Organic micropollutants in treated effluent from Swiss wastewater treatment plants

Treated effluent was collected from several Swiss municipal wastewater treatment plants during two sampling weeks and analysed by liquid chromatography with high-resolution tandem mass spectrometry in positive ionisation mode. The aim was non-target screening: finding the chemicals behind unexplained signals flagged in regulatory water monitoring. Compounds here were assigned by matching fragment spectra to reference libraries, so identities are tentative.

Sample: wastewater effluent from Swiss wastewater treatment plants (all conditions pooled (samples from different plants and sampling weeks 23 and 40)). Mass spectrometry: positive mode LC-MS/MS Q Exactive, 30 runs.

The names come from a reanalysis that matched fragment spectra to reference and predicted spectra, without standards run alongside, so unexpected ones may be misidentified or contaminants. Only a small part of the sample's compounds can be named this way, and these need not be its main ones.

4-Acetamidoantipyrine: seen in 29 of 30 runs; Amisulpride: seen in 24 of 30 runs; Tapentadol: seen in 12 of 30 runs; 7-Diethylamino-4-methylcoumarin: seen in 4 of 30 runs; Fluopyram: seen in 2 of 30 runs; Lidocaine N-oxide: seen in 2 of 30 runs.

Most of the matches are human pharmaceuticals or their metabolites that survive treatment. These include 4-acetamidoantipyrine, a breakdown product of the painkiller metamizole, the antipsychotic amisulpride, the opioid tapentadol and an N-oxide of the local anaesthetic lidocaine. Fluopyram is an agricultural fungicide, and 7-diethylamino-4-methylcoumarin is a fluorescent dye and optical brightener.